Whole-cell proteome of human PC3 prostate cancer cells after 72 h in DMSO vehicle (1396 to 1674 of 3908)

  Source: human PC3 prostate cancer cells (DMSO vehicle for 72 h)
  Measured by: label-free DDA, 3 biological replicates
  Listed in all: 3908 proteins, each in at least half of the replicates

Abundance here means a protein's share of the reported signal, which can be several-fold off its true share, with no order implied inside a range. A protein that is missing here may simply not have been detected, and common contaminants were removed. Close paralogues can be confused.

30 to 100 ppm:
Gene	Protein name
ABHD11	sn-1-specific diacylglycerol lipase ABHD11
ACAT2	Acetyl-CoA acetyltransferase, cytosolic
ADIRF	Adipogenesis regulatory factor
ADO	2-aminoethanethiol dioxygenase
ADPRS	ADP-ribosylhydrolase ARH3
AHCTF1	Protein ELYS
AIP	AH receptor-interacting protein
ANO10	Anoctamin-10
APOOL	MICOS complex subunit MIC27
ARMC1	Armadillo repeat-containing protein 1
ASNS	Asparagine synthetase [glutamine-hydrolyzing]
ATAD3B	ATPase family AAA domain-containing protein 3B
ATP13A1	Endoplasmic reticulum transmembrane helix translocase
ATP2B1	Plasma membrane calcium-transporting ATPase 1
ATRX	Transcriptional regulator ATRX
BAG2	BAG family molecular chaperone regulator 2
BCAT2	Branched-chain-amino-acid aminotransferase, mitochondrial
BCCIP	BRCA2 and CDKN1A-interacting protein
BCL2L1	Bcl-2-like protein 1
BOLA2	BolA-like protein 2
BROX	BRO1 domain-containing protein BROX
BYSL	Bystin
BZW2	eIF5-mimic protein 1
CAB39	Calcium-binding protein 39
CAPZA2	F-actin-capping protein subunit alpha-2
CD320	CD320 antigen
CD47	Leukocyte surface antigen CD47
CD9	CD9 antigen
CDH2	Cadherin-2
CDV3	Protein CDV3 homolog
CEBPZ	CCAAT/enhancer-binding protein zeta
CIAPIN1	Anamorsin
CISD1	CDGSH iron-sulfur domain-containing protein 1
CLASP2	CLIP-associating protein 2
CLINT1	Clathrin interactor 1
CLIP1	CAP-Gly domain-containing linker protein 1
CMSS1	Protein CMSS1
COPS5	COP9 signalosome complex subunit 5
COPS6	COP9 signalosome complex subunit 6
CPSF3	Cleavage and polyadenylation specificity factor subunit 3
CSTF2	Cleavage stimulation factor subunit 2
CTBP2	C-terminal-binding protein 2
CUL1	Cullin-1
CUL5	Cullin-5
CYB5A	Cytochrome b5
DAZAP1	DAZ-associated protein 1
DBN1	Drebrin
DBNL	Drebrin-like protein
DCTPP1	dCTP pyrophosphatase 1
DDAH2	Putative hydrolase DDAH2
DDX18	ATP-dependent RNA helicase DDX18
DDX50	ATP-dependent RNA helicase DDX50
DHCR7	7-dehydrocholesterol reductase
DHX16	Pre-mRNA-splicing factor ATP-dependent RNA helicase DHX16
DHX29	ATP-dependent RNA helicase DHX29
DIMT1	Dimethyladenosine transferase
DIS3	Exosome complex exonuclease RRP44
DKC1	H/ACA ribonucleoprotein complex subunit DKC1
DNAJB11	DnaJ homolog subfamily B member 11
DNAJC10	DnaJ homolog subfamily C member 10
DPM1	Dolichol-phosphate mannosyltransferase subunit 1
DPP9	Dipeptidyl peptidase 9
DTD1	D-aminoacyl-tRNA deacylase 1
DUSP3	Dual specificity protein phosphatase 3
DUT	Deoxyuridine 5'-triphosphate nucleotidohydrolase, mitochondrial
DYNC1I2	Cytoplasmic dynein 1 intermediate chain 2
EBNA1BP2	Probable rRNA-processing protein EBP2
ECI1	Enoyl-CoA delta isomerase 1, mitochondrial
EDC4	Enhancer of mRNA-decapping protein 4
EEA1	Early endosome antigen 1
EEF1E1	Eukaryotic translation elongation factor 1 epsilon-1
EIF1	Eukaryotic translation initiation factor 1
EIF4E	Eukaryotic translation initiation factor 4E
EMC2	ER membrane protein complex subunit 2
ENO2	Gamma-enolase
ERAP1	Endoplasmic reticulum aminopeptidase 1
ERLIN2	Erlin-2
ESYT2	Extended synaptotagmin-2
ETHE1	Persulfide dioxygenase ETHE1, mitochondrial
EXOSC10	Exosome complex component 10
EXOSC5	Exosome complex component RRP46
FABP4	Fatty acid-binding protein, adipocyte
FAM177A1	Protein FAM177A1
FAM210A	Protein FAM210A
FAM3C	Protein FAM3C
FASTKD2	FAST kinase domain-containing protein 2, mitochondrial
FBL	rRNA 2'-O-methyltransferase fibrillarin
FKBP2	Peptidyl-prolyl cis-trans isomerase FKBP2
FKBP8	Peptidyl-prolyl cis-trans isomerase FKBP8
FKBP9	Peptidyl-prolyl cis-trans isomerase FKBP9
FOCAD	Focadhesin
FUT8	Alpha-(1,6)-fucosyltransferase
GALE	UDP-glucose 4-epimerase
GCDH	Glutaryl-CoA dehydrogenase, mitochondrial
GIPC1	PDZ domain-containing protein GIPC1
GM2A	Ganglioside GM2 activator
GNG12	Guanine nucleotide-binding protein G(I)/G(S)/G(O) subunit gamma-12
GORASP2	Golgi reassembly-stacking protein 2
GOSR2	Golgi SNAP receptor complex member 2
GPHN	Gephyrin
GRWD1	Glutamate-rich WD repeat-containing protein 1
GYG1	Glycogenin-1
H1-10	Histone H1.10
H2AC18	Histone H2A type 2-A
HAT1	Histone acetyltransferase type B catalytic subunit
HCCS	Holocytochrome c-type synthase
HECTD1	E3 ubiquitin-protein ligase HECTD1
HEXB	Beta-hexosaminidase subunit beta
HGS	Hepatocyte growth factor-regulated tyrosine kinase substrate
HMGB2	High mobility group protein B2
HSP90AB4P	Putative heat shock protein HSP 90-beta 4
IKBIP	Inhibitor of nuclear factor kappa-B kinase-interacting protein
IL18	Interleukin-18
ILK	Scaffold protein ILK
IMPDH1	Inosine-5'-monophosphate dehydrogenase 1
INTS3	Integrator complex subunit 3
IPO9	Importin-9
ITPR3	Inositol 1,4,5-trisphosphate-gated calcium channel ITPR3
IVD	Isovaleryl-CoA dehydrogenase, mitochondrial
JPT2	Jupiter microtubule associated homolog 2
KIF4A	Chromosome-associated kinesin KIF4A
KPNA3	Importin subunit alpha-4
L2HGDH	L-2-hydroxyglutarate dehydrogenase, mitochondrial
LAMP2	Lysosome-associated membrane glycoprotein 2
LAMTOR1	Ragulator complex protein LAMTOR1
LARP1	La-related protein 1
LARS2	Leucine--tRNA ligase, mitochondrial
LNPEP	Leucyl-cystinyl aminopeptidase
LTN1	E3 ubiquitin-protein ligase listerin
MACF1	Microtubule-actin cross-linking factor 1, isoforms 1/2/3/4/5
MACROH2A1	Core histone macro-H2A.1
MARCHF5	E3 ubiquitin-protein ligase MARCHF5
MCMBP	Mini-chromosome maintenance complex-binding protein
MDC1	Mediator of DNA damage checkpoint protein 1
ME2	NAD-dependent malic enzyme, mitochondrial
METAP1	Methionine aminopeptidase 1
MIX23	Protein MIX23
MMS19	MMS19 nucleotide excision repair protein homolog
MPDU1	Mannose-P-dolichol utilization defect 1 protein
MPRIP	Myosin phosphatase Rho-interacting protein
MRI1	Methylthioribose-1-phosphate isomerase
MRPL1	Large ribosomal subunit protein uL1m
MRPL19	Large ribosomal subunit protein bL19m
MRPL39	Large ribosomal subunit protein mL39
MRPL45	Large ribosomal subunit protein mL45
MRPS2	Small ribosomal subunit protein uS2m
MRPS23	Small ribosomal subunit protein mS23
MRPS31	Small ribosomal subunit protein mS31
MRPS34	Small ribosomal subunit protein mS34
NAA25	N-alpha-acetyltransferase 25, NatB auxiliary subunit
NAA50	N-alpha-acetyltransferase 50
NAGK	N-acetyl-D-glucosamine kinase
NAPA	Alpha-soluble NSF attachment protein
NDRG1	Protein NDRG1
NDUFA13	NADH dehydrogenase [ubiquinone] 1 alpha subcomplex subunit 13
NDUFA6	NADH dehydrogenase [ubiquinone] 1 alpha subcomplex subunit 6
NDUFS5	NADH dehydrogenase [ubiquinone] iron-sulfur protein 5
NDUFS7	NADH dehydrogenase [ubiquinone] iron-sulfur protein 7, mitochondrial
NDUFS8	NADH dehydrogenase [ubiquinone] iron-sulfur protein 8, mitochondrial
NDUFV2	NADH dehydrogenase [ubiquinone] flavoprotein 2, mitochondrial
NEDD8	Ubiquitin-like protein NEDD8
NFU1	NFU1 iron-sulfur cluster scaffold homolog, mitochondrial
NOL6	Nucleolar protein 6
NOLC1	Nucleolar and coiled-body phosphoprotein 1
NOP2	28S rRNA (cytosine(4447)-C(5))-methyltransferase
NQO1	NAD(P)H dehydrogenase [quinone] 1
NTPCR	Cancer-related nucleoside-triphosphatase
NUDCD3	NudC domain-containing protein 3
NUP43	Nucleoporin Nup43
NUP85	Nuclear pore complex protein Nup85
OSGEP	tRNA N6-adenosine threonylcarbamoyltransferase
OXSR1	Serine/threonine-protein kinase OSR1
P3H1	Prolyl 3-hydroxylase 1
PAPOLA	Poly(A) polymerase alpha
PDCD11	Protein RRP5 homolog
PDCD5	Programmed cell death protein 5
PDIA5	Protein disulfide-isomerase A5
PDS5A	Sister chromatid cohesion protein PDS5 homolog A
PEX11B	Peroxisomal membrane protein 11B
PEX14	Peroxisomal membrane protein PEX14
PIN1	Peptidyl-prolyl cis-trans isomerase NIMA-interacting 1
PLCB3	1-phosphatidylinositol 4,5-bisphosphate phosphodiesterase beta-3
PLK1	Serine/threonine-protein kinase PLK1
PLXNB2	Plexin-B2
PNO1	RNA-binding protein PNO1
POFUT1	GDP-fucose protein O-fucosyltransferase 1
POGLUT3	Protein O-glucosyltransferase 3
PPP1CB	Serine/threonine-protein phosphatase PP1-beta catalytic subunit
PPP1R14B	Protein phosphatase 1 regulatory subunit 14B
PPP2R5E	Serine/threonine-protein phosphatase 2A 56 kDa regulatory subunit epsilon isoform
PPP3CA	Protein phosphatase 3 catalytic subunit alpha
PPP6R3	Serine/threonine-protein phosphatase 6 regulatory subunit 3
PPT1	Palmitoyl-protein thioesterase 1
PREP	Prolyl endopeptidase
PRKRA	Interferon-inducible double-stranded RNA-dependent protein kinase activator A
PRPF40A	Pre-mRNA-processing factor 40 homolog A
PRPS2	Ribose-phosphate pyrophosphokinase 2
PSIP1	PC4 and SFRS1-interacting protein
PSMB7	Proteasome subunit beta type-7
PSMD4	26S proteasome non-ATPase regulatory subunit 4
PTDSS1	Phosphatidylserine synthase 1
PTP4A2	Protein tyrosine phosphatase type IVA 2
PTPA	Serine/threonine-protein phosphatase 2A activator
PTPN1	Tyrosine-protein phosphatase non-receptor type 1
RAB18	Ras-related protein Rab-18
RBM12	RNA-binding protein 12
RBMX	RNA-binding motif protein, X chromosome
RDX	Radixin
REEP5	Receptor expression-enhancing protein 5
RFC2	Replication factor C subunit 2
RIOX2	Ribosomal oxygenase 2
RMDN1	Regulator of microtubule dynamics protein 1
RPE	Ribulose-phosphate 3-epimerase
RPL35A	Large ribosomal subunit protein eL33
RPL37A	Large ribosomal subunit protein eL43
RPRD1B	Regulation of nuclear pre-mRNA domain-containing protein 1B
SCARB2	Lysosome membrane protein 2
SCYL1	N-terminal kinase-like protein
SEC11A	Signal peptidase complex catalytic subunit SEC11A
SEC22B	Vesicle-trafficking protein SEC22b
SEC23IP	SEC23-interacting protein
SEH1L	Nucleoporin SEH1
SLC16A3	Monocarboxylate transporter 4
SLC25A32	Solute carrier family 25 member 32
SLC35B2	Adenosine 3'-phospho 5'-phosphosulfate transporter 1
SLX9	Ribosome biogenesis protein SLX9 homolog
SMAD2	Mothers against decapentaplegic homolog 2
SMC1A	Structural maintenance of chromosomes protein 1A
SMC3	Structural maintenance of chromosomes protein 3
SMS	Spermine synthase
SRSF11	Serine/arginine-rich splicing factor 11
SRSF9	Serine/arginine-rich splicing factor 9
SSBP1	Single-stranded DNA-binding protein, mitochondrial
STXBP2	Syntaxin-binding protein 2
SUGT1	Protein SGT1 homolog
SYAP1	Synapse-associated protein 1
SYNJ2BP	Synaptojanin-2-binding protein
TARS2	Threonine--tRNA ligase, mitochondrial
TBC1D5	TBC1 domain family member 5
THOC3	THO complex subunit 3
TIMM8A	Mitochondrial import inner membrane translocase subunit Tim8 A
TM9SF3	Transmembrane 9 superfamily member 3
TM9SF4	Transmembrane 9 superfamily member 4
TMED2	Transmembrane emp24 domain-containing protein 2
TPX2	Targeting protein for Xklp2
TRIP12	E3 ubiquitin-protein ligase TRIP12
TRMT112	Multifunctional methyltransferase subunit TRM112-like protein
TRMT6	tRNA (adenine(58)-N(1))-methyltransferase non-catalytic subunit TRM6
TSN	Translin
TSNAX	Translin-associated protein X
TSR1	Pre-rRNA-processing protein TSR1 homolog
TUBB2A	Tubulin beta-2A chain
U2SURP	U2 snRNP-associated SURP motif-containing protein
UBA2	SUMO-activating enzyme subunit 2
UBA3	NEDD8-activating enzyme E1 catalytic subunit
UBE2C	Ubiquitin-conjugating enzyme E2 C
UBE2E3	Ubiquitin-conjugating enzyme E2 E3
UBE2K	Ubiquitin-conjugating enzyme E2 K
UBE4A	Ubiquitin conjugation factor E4 A
UBTF	Nucleolar transcription factor 1
UFC1	Ubiquitin-fold modifier-conjugating enzyme 1
UFD1	Ubiquitin recognition factor in ER-associated degradation protein 1
UFM1	Ubiquitin-fold modifier 1
UQCRB	Cytochrome b-c1 complex subunit 7
URB1	Nucleolar pre-ribosomal-associated protein 1
USO1	General vesicular transport factor p115
USP19	Ubiquitin carboxyl-terminal hydrolase 19
VAPB	Vesicle-associated membrane protein-associated protein B/C
VMA21	Vacuolar ATPase assembly integral membrane protein VMA21
VPS18	Vacuolar protein sorting-associated protein 18 homolog
VPS26A	Vacuolar protein sorting-associated protein 26A
VPS29	Vacuolar protein sorting-associated protein 29
VRK1	Serine/threonine-protein kinase VRK1
WARS1	Tryptophan--tRNA ligase, cytoplasmic
WASHC2A	WASH complex subunit 2A
WDR36	WD repeat-containing protein 36
WDR77	Methylosome protein WDR77
YWHAH	14-3-3 protein eta
ZFR	Zinc finger RNA-binding protein